Title: Danio rerio Pyridoxal-dependent decarboxylase domain-containing protein 1 (pdxdc1) [A0A8M3AQS9]

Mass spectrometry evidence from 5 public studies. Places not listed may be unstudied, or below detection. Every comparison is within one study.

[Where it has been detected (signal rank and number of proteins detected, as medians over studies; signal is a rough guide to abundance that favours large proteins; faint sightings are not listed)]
retina; rank 610 of 1300 (1 study)
embryo; rank 1600 of 3800 (1 study)
sperm; rank 2700 of 4700 (1 study)
PAC2 cells; rank 3100 of 6400 (1 study)
larval trunk; rank 4300 of 6800 (1 study)

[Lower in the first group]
zebrafish PAC2 embryonic cell line cultured cells | day 28 (late stationary phase) vs day 4 (early exponential phase) | 1.8× (n=3)
zebrafish PAC2 embryonic cell line cultured cells | day 18 (early stationary phase) vs day 7 (mid-exponential phase) | 1.6× (n=3)